Bacteroides thetaiotaomicron rnr Ribonuclease R

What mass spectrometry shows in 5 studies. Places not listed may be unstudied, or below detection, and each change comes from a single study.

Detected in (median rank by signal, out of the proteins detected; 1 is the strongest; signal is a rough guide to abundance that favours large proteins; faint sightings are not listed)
cultured cells [no. 330 of 1900 (4 studies, 300 to 490)]
cultured cells (Bacteroides thetaiotaomicron with Agathobacter rectalis) [no. 370 of 2000 (1 study)]

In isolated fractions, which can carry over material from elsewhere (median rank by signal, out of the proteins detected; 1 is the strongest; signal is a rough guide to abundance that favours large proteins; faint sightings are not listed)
cultured cells, membranes [no. 830 of 3200 (1 study)]